Protein changes in human cerebral organoids at day 43 compared with day 0 stem cells (rows 1–339 of 1695)

Human pluripotent stem cells were differentiated into cerebral organoids, three-dimensional cultures that model the developing brain. Whole organoids at day 43 were compared with the day 0 stem-cell starting material by isobaric (TMT) labelling and mass spectrometry.

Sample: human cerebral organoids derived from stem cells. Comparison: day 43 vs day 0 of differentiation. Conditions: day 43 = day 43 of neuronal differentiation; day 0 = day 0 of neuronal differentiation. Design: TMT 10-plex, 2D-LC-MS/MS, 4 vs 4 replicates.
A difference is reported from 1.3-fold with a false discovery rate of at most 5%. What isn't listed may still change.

Of 4735 proteins tested, 809 were higher and 886 lower in “day 43” than in “day 0”.

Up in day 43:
gene name,protein name,factor,replicates agreeing
DES,Desmin,5.5-fold,2/2
FANCD2,Fanconi anemia group D2 protein,5.2-fold,3/3
BASP1,Brain acid soluble protein 1,5.1-fold,4/4
MARCKS,Myristoylated alanine-rich C-kinase substrate,5.1-fold,4/4
THSD7A,Thrombospondin type-1 domain-containing protein 7A,4.8-fold,4/4
PRPH,Peripherin,4.7-fold,3/3
TMSB15B/TMSB15A,Thymosin beta-15B,4.7-fold,4/4
GAP43,Neuromodulin,4.4-fold,4/4
VIM,Vimentin,3.8-fold,4/4
MARCKSL1,MARCKS-related protein,3.7-fold,4/4
HPCAL1/HPCA,Hippocalcin-like protein 1,3.5-fold,4/4
RTN4R,Reticulon-4 receptor,3.4-fold,2/2
INA,Alpha-internexin,3.2-fold,4/4
CRABP1,Cellular retinoic acid-binding protein 1,3.2-fold,4/4
SCG2,Secretogranin-2,3.1-fold,4/4
FGFBP3,Fibroblast growth factor-binding protein 3,3.1-fold,4/4
COL3A1,Collagen alpha-1(III) chain,3.1-fold,3/3
TMSB10,Thymosin beta-10,3.1-fold,4/4
AMER2,APC membrane recruitment protein 2,3-fold,2/2
PRRT2,Proline-rich transmembrane protein 2,3-fold,3/3
DCX,Neuronal migration protein doublecortin,2.9-fold,4/4
STMN1,Stathmin,2.8-fold,4/4
TAGLN3,Transgelin-3,2.7-fold,4/4
PRDX2,Peroxiredoxin-2,2.7-fold,4/4
PRSS23,Serine protease 23,2.7-fold,4/4
PLPPR3,Phospholipid phosphatase-related protein type 3,2.7-fold,4/4
CRIP2,Cysteine-rich protein 2,2.7-fold,4/4
NCALD,Neurocalcin-delta,2.6-fold,4/4
SULT4A1,Sulfotransferase 4A1,2.6-fold,2/2
PGM5,Phosphoglucomutase-like protein 5,2.6-fold,4/4
C11orf54,Ester hydrolase C11orf54,2.6-fold,2/2
CNTN2,Contactin-2,2.6-fold,4/4
NCAM1,Neural cell adhesion molecule 1,2.6-fold,4/4
ADGRG1,Adhesion G-protein coupled receptor G1,2.6-fold,4/4
SLC16A3,Monocarboxylate transporter 4,2.6-fold,4/4
PCSK1N,ProSAAS,2.5-fold,4/4
ALDH1A1,Aldehyde dehydrogenase 1A1,2.5-fold,2/2
RAB32,Ras-related protein Rab-32,2.5-fold,2/2
ADAMTS3,A disintegrin and metalloproteinase with thrombospondin motifs 3,2.4-fold,4/4
ITGB8,Integrin beta-8,2.4-fold,2/2
NOVA2,RNA-binding protein Nova-2,2.4-fold,4/4
EVL,Ena/VASP-like protein,2.4-fold,4/4
RAPGEF5,Rap guanine nucleotide exchange factor 5,2.4-fold,2/2
NES,Nestin,2.4-fold,4/4
CADM3,Cell adhesion molecule 3,2.4-fold,2/2
TUBB3,Tubulin beta-3 chain,2.4-fold,4/4
DLGAP4,Disks large-associated protein 4,2.4-fold,4/4
SLC17A6,Vesicular glutamate transporter 2,2.4-fold,2/2
RUFY3,Protein RUFY3,2.3-fold,4/4
CRMP1,Dihydropyrimidinase-related protein 1,2.3-fold,4/4
ACTL6B,Actin-like protein 6B,2.3-fold,4/4
TARS3,"Threonine--tRNA ligase 2, cytoplasmic",2.3-fold,4/4
MIEN1,Migration and invasion enhancer 1,2.3-fold,2/2
CHMP6,Charged multivesicular body protein 6,2.3-fold,3/3
CLTB,Clathrin light chain B,2.3-fold,4/4
TMSB4X,Thymosin beta-4,2.3-fold,4/4
CPLX2,Complexin-2,2.3-fold,3/3
TMEFF1,Tomoregulin-1,2.3-fold,4/4
JAM3,Junctional adhesion molecule C,2.3-fold,2/2
NEFM,Neurofilament medium polypeptide,2.3-fold,4/4
PKM,Pyruvate kinase PKM,2.3-fold,4/4
GNAI2,Guanine nucleotide-binding protein G(i) subunit alpha-2,2.3-fold,4/4
PON2,Serum paraoxonase/arylesterase 2,2.2-fold,4/4
VPS26B,Vacuolar protein sorting-associated protein 26B,2.2-fold,4/4
CNTFR,Ciliary neurotrophic factor receptor subunit alpha,2.2-fold,4/4
LSAMP,Limbic system-associated membrane protein,2.2-fold,4/4
C5orf24,UPF0461 protein C5orf24,2.2-fold,2/2
TMTC4,Protein O-mannosyl-transferase TMTC4,2.2-fold,4/4
TMEM35A,Novel acetylcholine receptor chaperone,2.2-fold,4/4
MTCL3,Microtubule cross-linking factor 3,2.2-fold,4/4
LY6H,Lymphocyte antigen 6H,2.2-fold,3/3
FBN1,Fibrillin-1,2.2-fold,4/4
PRAF2,PRA1 family protein 2,2.2-fold,4/4
COLGALT2,Procollagen galactosyltransferase 2,2.2-fold,2/2
TENM4,Teneurin-4,2.2-fold,3/3
EMILIN3,EMILIN-3,2.2-fold,4/4
NRCAM,Neuronal cell adhesion molecule,2.2-fold,4/4
CKB,Creatine kinase B-type,2.2-fold,4/4
DCC,Netrin receptor DCC,2.2-fold,4/4
GSTA4,Glutathione S-transferase A4,2.2-fold,4/4
SNAP91,Clathrin coat assembly protein AP180,2.2-fold,3/3
MED6,Mediator of RNA polymerase II transcription subunit 6,2.2-fold,2/2
DDAH2,Putative hydrolase DDAH2,2.2-fold,4/4
PHYHIPL,Phytanoyl-CoA hydroxylase-interacting protein-like,2.1-fold,4/4
MAPK10,Mitogen-activated protein kinase 10,2.1-fold,3/3
WNT7A,Protein Wnt-7a,2.1-fold,2/2
NUCKS1,Nuclear ubiquitous casein and cyclin-dependent kinase substrate 1,2.1-fold,4/4
SPOCK2,Testican-2,2.1-fold,2/2
SORCS2,VPS10 domain-containing receptor SorCS2,2.1-fold,4/4
STMN2,Stathmin-2,2.1-fold,4/4
DPYSL5,Dihydropyrimidinase-related protein 5,2.1-fold,4/4
GPM6A,Neuronal membrane glycoprotein M6-a,2.1-fold,4/4
ABAT,"4-aminobutyrate aminotransferase, mitochondrial",2.1-fold,4/4
CELSR2,Cadherin EGF LAG seven-pass G-type receptor 2,2.1-fold,4/4
HMGB2,High mobility group protein B2,2.1-fold,4/4
ELAVL4,ELAV-like protein 4,2.1-fold,4/4
STX12,Syntaxin-12,2.1-fold,4/4
ENO2,Gamma-enolase,2.1-fold,4/4
MEAK7,MTOR-associated protein MEAK7,2.1-fold,4/4
ABCD1,ATP-binding cassette sub-family D member 1,2.1-fold,2/2
SNX30,Sorting nexin-30,2.1-fold,2/2
NR2F1,COUP transcription factor 1,2.1-fold,4/4
TSC22D1,TSC22 domain family protein 1,2.1-fold,4/4
YWHAE,14-3-3 protein epsilon,2.1-fold,4/4
FN3KRP,Ketosamine-3-kinase,2.1-fold,3/3
MAP1LC3B/MAP1LC3B2,Microtubule-associated protein 1 light chain 3 beta,2.1-fold,4/4
TERF2IP,Telomeric repeat-binding factor 2-interacting protein 1,2.1-fold,4/4
PAK3,Serine/threonine-protein kinase PAK 3,2.1-fold,2/2
HIP1R,Huntingtin-interacting protein 1-related protein,2.1-fold,3/3
PDE1B,"Dual specificity calcium/calmodulin-dependent 3',5'-cyclic nucleotide phosphodiesterase 1B",2.1-fold,4/4
VAMP2,Vesicle-associated membrane protein 2,2.1-fold,4/4
ELAVL2,ELAV-like protein 2,2.1-fold,4/4
KCTD12,BTB/POZ domain-containing protein KCTD12,2-fold,4/4
JPT1,Jupiter microtubule associated homolog 1,2-fold,4/4
EGLN1,Egl nine homolog 1,2-fold,3/3
TH,Tyrosine 3-monooxygenase,2-fold,3/3
ACYP1,Acylphosphatase-1,2-fold,4/4
MAP6,Microtubule-associated protein 6,2-fold,4/4
FSD1L,FSD1-like protein,2-fold,4/4
SLC25A46,Mitochondrial outer membrane protein SLC25A46,2-fold,3/3
GNB1,Guanine nucleotide-binding protein G(I)/G(S)/G(T) subunit beta-1,2-fold,4/4
DNM1,Dynamin-1,2-fold,2/2
ELAVL3,ELAV-like protein 3,2-fold,4/4
SEPTIN3,Neuronal-specific septin-3,2-fold,4/4
NRP1,Neuropilin-1,2-fold,4/4
GDI1,Rab GDP dissociation inhibitor alpha,2-fold,4/4
YWHAG,14-3-3 protein gamma,2-fold,4/4
GNS,N-acetylglucosamine-6-sulfatase,2-fold,4/4
YWHAQ,14-3-3 protein theta,2-fold,4/4
ISYNA1,Inositol-3-phosphate synthase 1,2-fold,4/4
PHPT1,14 kDa phosphohistidine phosphatase,2-fold,4/4
WNT3,Proto-oncogene Wnt-3,2-fold,4/4
SDK2,Protein sidekick-2,2-fold,4/4
CLIP3,CAP-Gly domain-containing linker protein 3,2-fold,2/2
FGF13,Fibroblast growth factor 13,2-fold,4/4
TPPP3,Tubulin polymerization-promoting protein family member 3,2-fold,3/3
CALM3/CALM2/CALM1,Calmodulin-3,2-fold,4/4
MDK,Midkine,2-fold,4/4
TUBA1A/TUBA3D/TUBA3C/…,Tubulin alpha-1A chain,2-fold,4/4
CEP41,Centrosomal protein of 41 kDa,2-fold,2/2
GRAMD4,GRAM domain-containing protein 4,2-fold,3/3
CBX8,Chromobox protein homolog 8,2-fold,4/4
CDC42EP4,Cdc42 effector protein 4,2-fold,3/3
FBXL20,F-box/LRR-repeat protein 20,1.9-fold,4/4
KIAA0930,Uncharacterized protein KIAA0930,1.9-fold,2/2
JAM2,Junctional adhesion molecule B,1.9-fold,2/2
HECA,Headcase protein homolog,1.9-fold,4/4
PFDN4,Prefoldin subunit 4,1.9-fold,4/4
DCTN5,Dynactin subunit 5,1.9-fold,4/4
GSTM2,Glutathione S-transferase Mu 2,1.9-fold,4/4
ARL6IP5,PRA1 family protein 3,1.9-fold,4/4
HDGF,Hepatoma-derived growth factor,1.9-fold,4/4
SIAE,Sialate O-acetylesterase,1.9-fold,4/4
DPYSL4,Dihydropyrimidinase-related protein 4,1.9-fold,4/4
SCRN1,Secernin-1,1.9-fold,4/4
DCTN6,Dynactin subunit 6,1.9-fold,4/4
SLC22A17,Solute carrier family 22 member 17,1.9-fold,2/2
YWHAZ,14-3-3 protein zeta/delta,1.9-fold,4/4
MTPN,Myotrophin,1.9-fold,4/4
EFNB1,Ephrin-B1,1.9-fold,4/4
COTL1,Coactosin-like protein,1.9-fold,4/4
IDH2,"Isocitrate dehydrogenase [NADP], mitochondrial",1.9-fold,4/4
H6PD,GDH/6PGL endoplasmic bifunctional protein,1.9-fold,4/4
SHROOM2,Protein Shroom2,1.9-fold,4/4
MAPK8IP3,C-Jun-amino-terminal kinase-interacting protein 3,1.9-fold,4/4
DBNL,Drebrin-like protein,1.9-fold,4/4
KIF5B,Kinesin-1 heavy chain,1.9-fold,4/4
AKT3,RAC-gamma serine/threonine-protein kinase,1.9-fold,4/4
RBX1,E3 ubiquitin-protein ligase RBX1,1.9-fold,2/2

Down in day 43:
gene,protein name,factor,replicates agreeing
EPCAM,Epithelial cell adhesion molecule,12-fold,4/4
L1TD1,LINE-1 type transposase domain-containing protein 1,11-fold,4/4
PODXL,Podocalyxin,9.6-fold,4/4
CGN,Cingulin,7.3-fold,3/3
SMPDL3B,Acid sphingomyelinase-like phosphodiesterase 3b,7.1-fold,4/4
DPPA4,Developmental pluripotency-associated protein 4,6.8-fold,4/4
APOE,Apolipoprotein E,6.6-fold,4/4
CYP2S1,Cytochrome P450 2S1,6.6-fold,4/4
LIN28A,Protein lin-28 homolog A,6.6-fold,4/4
RBPMS,RNA-binding protein with multiple splicing,6-fold,4/4
ARID3B/ARID3A,AT-rich interactive domain-containing protein 3B,6-fold,2/2
KRT8,"Keratin, type II cytoskeletal 8",5.9-fold,4/4
AASS,"Alpha-aminoadipic semialdehyde synthase, mitochondrial",5.4-fold,4/4
GJA1,Gap junction alpha-1 protein,5.4-fold,4/4
RBPMS2,RNA-binding protein with multiple splicing 2,5.2-fold,4/4
SLC2A3/SLC2A14,"Solute carrier family 2, facilitated glucose transporter member 3",5.1-fold,4/4
TJP2,Tight junction protein 2,5-fold,4/4
F11R,Junctional adhesion molecule A,4.8-fold,4/4
KRT18,"Keratin, type I cytoskeletal 18",4.7-fold,4/4
PDLIM1,PDZ and LIM domain protein 1,4.6-fold,3/3
SNAP23,Synaptosomal-associated protein 23,4.4-fold,3/3
DDX55,ATP-dependent RNA helicase DDX55,4.3-fold,4/4
MAN2A1,Alpha-mannosidase 2,4.3-fold,3/3
TRIM71,E3 ubiquitin-protein ligase TRIM71,4.2-fold,4/4
DNMT3B,DNA (cytosine-5)-methyltransferase 3B,4.2-fold,4/4
SALL4,Sal-like protein 4,4.1-fold,3/3
TAGLN,Transgelin,4-fold,3/3
FABP1,"Fatty acid-binding protein, liver",4-fold,4/4
TUBA4A,Tubulin alpha-4A chain,4-fold,2/2
SERPINB9,Serpin B9,3.9-fold,4/4
KRT19,"Keratin, type I cytoskeletal 19",3.9-fold,4/4
HMGA1,High mobility group protein HMG-I/HMG-Y,3.8-fold,4/4
PLIN2,Perilipin-2,3.7-fold,4/4
CDH1,Cadherin-1,3.7-fold,2/2
HLA-A,"HLA class I histocompatibility antigen, A alpha chain",3.6-fold,4/4
ABRACL,Costars family protein ABRACL,3.5-fold,3/3
SLC25A21,Mitochondrial 2-oxodicarboxylate carrier,3.3-fold,2/2
CDCA7L,Cell division cycle-associated 7-like protein,3.3-fold,4/4
MRS2,"Magnesium transporter MRS2 homolog, mitochondrial",3.3-fold,2/2
FGF2,Fibroblast growth factor 2,3.3-fold,2/2
KPNA2,Importin subunit alpha-1,3.3-fold,4/4
DSP,Desmoplakin,3.2-fold,3/3
POPDC2,Popeye domain-containing protein 2,3.2-fold,3/3
MDN1,Midasin,3.2-fold,4/4
SLC39A14,Metal cation symporter ZIP14,3.1-fold,4/4
UGP2,UTP--glucose-1-phosphate uridylyltransferase,3.1-fold,4/4
OCIAD2,OCIA domain-containing protein 2,3.1-fold,4/4
SPINT2,Kunitz-type protease inhibitor 2,3.1-fold,3/3
NOP16,Nucleolar protein 16,3.1-fold,4/4
PRODH,"Proline dehydrogenase 1, mitochondrial",3.1-fold,3/3
IRS2,Insulin receptor substrate 2,3-fold,3/3
SQSTM1,Sequestosome-1,3-fold,4/4
MTHFD2,"Bifunctional methylenetetrahydrofolate dehydrogenase/cyclohydrolase, mitochondrial",3-fold,4/4
PLK1,Serine/threonine-protein kinase PLK1,3-fold,4/4
ARG2,"Arginase-2, mitochondrial",3-fold,4/4
DDX21,Nucleolar RNA helicase 2,3-fold,4/4
ALPL,"Alkaline phosphatase, tissue-nonspecific isozyme",2.9-fold,4/4
MFGE8,Lactadherin,2.8-fold,4/4
STK26,Serine/threonine-protein kinase 26,2.8-fold,4/4
NHERF1,Na(+)/H(+) exchange regulatory cofactor NHE-RF1,2.8-fold,4/4
CEBPZ,CCAAT/enhancer-binding protein zeta,2.7-fold,4/4
SLC16A1,Monocarboxylate transporter 1,2.7-fold,4/4
IGSF1,Immunoglobulin superfamily member 1,2.7-fold,2/2
DDX28,Probable ATP-dependent RNA helicase DDX28,2.7-fold,3/3
NOC4L,Nucleolar complex protein 4 homolog,2.7-fold,4/4
CNN2,Calponin-2,2.7-fold,4/4
OAT,"Ornithine aminotransferase, mitochondrial",2.6-fold,4/4
RRP1,Ribosomal RNA processing protein 1 homolog A,2.6-fold,4/4
NACC1,Nucleus accumbens-associated protein 1,2.6-fold,3/3
NOP53,Ribosome biogenesis protein NOP53,2.6-fold,2/2
PAWR,PRKC apoptosis WT1 regulator protein,2.6-fold,4/4
RCL1,RNA 3'-terminal phosphate cyclase-like protein,2.6-fold,4/4
LSR,Lipolysis-stimulated lipoprotein receptor,2.6-fold,2/2
PUM3,Pumilio homolog 3,2.6-fold,4/4
TTF2,Transcription termination factor 2,2.5-fold,2/2
SLC1A5,Neutral amino acid transporter B(0),2.5-fold,4/4
TPM1,Tropomyosin alpha-1 chain,2.5-fold,4/4
GNL2,Nucleolar GTP-binding protein 2,2.5-fold,3/3
APRT,Adenine phosphoribosyltransferase,2.5-fold,4/4
RIF1,Telomere-associated protein RIF1,2.5-fold,4/4
PUS1,Pseudouridylate synthase 1 homolog,2.5-fold,4/4
EPHX1,Epoxide hydrolase 1,2.5-fold,4/4
PIK3C2A,Phosphatidylinositol 4-phosphate 3-kinase C2 domain-containing subunit alpha,2.5-fold,4/4
LAMC1,Laminin subunit gamma-1,2.5-fold,4/4
GTPBP10,GTP-binding protein 10,2.5-fold,4/4
BAG2,BAG family molecular chaperone regulator 2,2.4-fold,3/3
HELLS,Lymphoid-specific helicase,2.4-fold,4/4
APOBEC3B,DNA dC->dU-editing enzyme APOBEC-3B,2.4-fold,3/3
SLC6A9,Sodium- and chloride-dependent glycine transporter 1,2.4-fold,2/2
KIF2C,Kinesin-like protein KIF2C,2.4-fold,4/4
TTK,Dual specificity protein kinase TTK,2.4-fold,2/2
UTP18,U3 small nucleolar RNA-associated protein 18 homolog,2.4-fold,2/2
WDR43,WD repeat-containing protein 43,2.4-fold,4/4
DNMT3A,DNA (cytosine-5)-methyltransferase 3A,2.4-fold,4/4
RPF2,Ribosome production factor 2 homolog,2.4-fold,3/3
NIFK,MKI67 FHA domain-interacting nucleolar phosphoprotein,2.4-fold,4/4
TRIM25,E3 ubiquitin/ISG15 ligase TRIM25,2.3-fold,4/4
TIMM8B,Mitochondrial import inner membrane translocase subunit Tim8 B,2.3-fold,3/3
RRS1,Ribosome biogenesis regulatory protein homolog,2.3-fold,4/4
S100A11,Protein S100-A11,2.3-fold,3/3
SAMHD1,Deoxynucleoside triphosphate triphosphohydrolase SAMHD1,2.3-fold,4/4
NOP2,28S rRNA (cytosine(4447)-C(5))-methyltransferase,2.3-fold,4/4
EARS2,"Nondiscriminating glutamyl-tRNA synthetase EARS2, mitochondrial",2.3-fold,4/4
MYBBP1A,Myb-binding protein 1A,2.3-fold,4/4
UTP20,Small subunit processome component 20 homolog,2.3-fold,4/4
ALG6,"Dolichyl pyrophosphate Man9GlcNAc2 alpha-1,3-glucosyltransferase",2.3-fold,2/2
SPART,Spartin,2.3-fold,4/4
MOB4,MOB-like protein phocein,2.3-fold,4/4
RRAS2,Ras-related protein R-Ras2,2.2-fold,4/4
UTP4,U3 small nucleolar RNA-associated protein 4 homolog,2.2-fold,4/4
GALNT7,N-acetylgalactosaminyltransferase 7,2.2-fold,4/4
HSPA9,"Stress-70 protein, mitochondrial",2.2-fold,4/4
UTP14A,U3 small nucleolar RNA-associated protein 14 homolog A,2.2-fold,4/4
NOL11,Nucleolar protein 11,2.2-fold,4/4
NUP37,Nucleoporin Nup37,2.2-fold,4/4
CECR2,Chromatin remodeling regulator CECR2,2.2-fold,2/2
RAB34,Ras-related protein Rab-34,2.2-fold,2/2
GPX8,Probable glutathione peroxidase 8,2.2-fold,4/4
SSR4,Translocon-associated protein subunit delta,2.2-fold,4/4
NOB1,RNA-binding protein NOB1,2.2-fold,4/4
SALL2,Sal-like protein 2,2.2-fold,4/4
SYPL1,Synaptophysin-like protein 1,2.2-fold,2/2
AKAP1,"A-kinase anchor protein 1, mitochondrial",2.2-fold,4/4
PPIF,"Peptidyl-prolyl cis-trans isomerase F, mitochondrial",2.2-fold,4/4
UBE2S,Ubiquitin-conjugating enzyme E2 S,2.2-fold,3/3
RAB13,Ras-related protein Rab-13,2.2-fold,4/4
HSPE1,"10 kDa heat shock protein, mitochondrial",2.2-fold,4/4
MRPL14,Large ribosomal subunit protein uL14m,2.2-fold,4/4
MRPS34,Small ribosomal subunit protein mS34,2.2-fold,4/4
LPP,Lipoma-preferred partner,2.2-fold,4/4
HSPA2,Heat shock-related 70 kDa protein 2,2.2-fold,2/2
FHL3,Four and a half LIM domains protein 3,2.2-fold,2/2
HLA-C,"HLA class I histocompatibility antigen, C alpha chain",2.2-fold,3/3
GNL3,Guanine nucleotide-binding protein-like 3,2.2-fold,4/4
FTSJ3,pre-rRNA 2'-O-ribose RNA methyltransferase FTSJ3,2.1-fold,4/4
MTHFD1L,"Monofunctional C1-tetrahydrofolate synthase, mitochondrial",2.1-fold,4/4
LGMN,Legumain,2.1-fold,4/4
MGST1,Microsomal glutathione S-transferase 1,2.1-fold,4/4
THY1,Thy-1 membrane glycoprotein,2.1-fold,4/4
FADS2,Acyl-CoA 6-desaturase,2.1-fold,4/4
DCAF13,DDB1- and CUL4-associated factor 13,2.1-fold,4/4
MTFP1,Mitochondrial fission process protein 1,2.1-fold,4/4
SLIRP,"SRA stem-loop-interacting RNA-binding protein, mitochondrial",2.1-fold,4/4
ANXA11,Annexin A11,2.1-fold,3/3
TRAP1,"Heat shock protein 75 kDa, mitochondrial",2.1-fold,4/4
FAR1,Fatty acyl-CoA reductase 1,2.1-fold,3/3
HSPD1,"60 kDa heat shock protein, mitochondrial",2.1-fold,4/4
RPL35,Large ribosomal subunit protein uL29,2.1-fold,4/4
CTSC,Dipeptidyl peptidase 1,2.1-fold,4/4
PWP2,Periodic tryptophan protein 2 homolog,2.1-fold,4/4
COX5A,"Cytochrome c oxidase subunit 5A, mitochondrial",2.1-fold,4/4
NME4,"Nucleoside diphosphate kinase, mitochondrial",2.1-fold,4/4
RRP15,RRP15-like protein,2.1-fold,3/3
BYSL,Bystin,2.1-fold,4/4
AACS,Acetoacetyl-CoA synthetase,2.1-fold,3/3
PARN,Poly(A)-specific ribonuclease PARN,2.1-fold,4/4
PCK2,"Phosphoenolpyruvate carboxykinase [GTP], mitochondrial",2.1-fold,4/4
VSNL1,Visinin-like protein 1,2.1-fold,4/4
NOP14,Nucleolar protein 14,2.1-fold,3/3
WDR75,WD repeat-containing protein 75,2.1-fold,4/4
DDX27,Probable ATP-dependent RNA helicase DDX27,2.1-fold,4/4
DDX10,Probable ATP-dependent RNA helicase DDX10,2.1-fold,2/2
ARMCX2,Armadillo repeat-containing X-linked protein 2,2.1-fold,4/4
POLR1B,DNA-directed RNA polymerase I subunit RPA2,2-fold,2/2
PES1,Pescadillo homolog,2-fold,4/4
ERP29,Endoplasmic reticulum resident protein 29,2-fold,4/4
SERPINH1,Serpin H1,2-fold,4/4
GRSF1,G-rich sequence factor 1,2-fold,4/4
WDR3,WD repeat-containing protein 3,2-fold,4/4
HEATR1,HEAT repeat-containing protein 1,2-fold,4/4

Proteins of growing axons and immature neurons, including GAP43, BASP1, MARCKS, doublecortin, stathmin, alpha-internexin and peripherin, rise, while pluripotency factors such as LIN28A, SALL4, TRIM71 and DPPA4 and epithelial keratins 8 and 18 fall. Tyrosine hydroxylase also increases. Desmin and collagen III among the increases point to some mesenchymal or non-neural cells in the organoids. The four replicates per group are two technical runs of each of two biological replicates.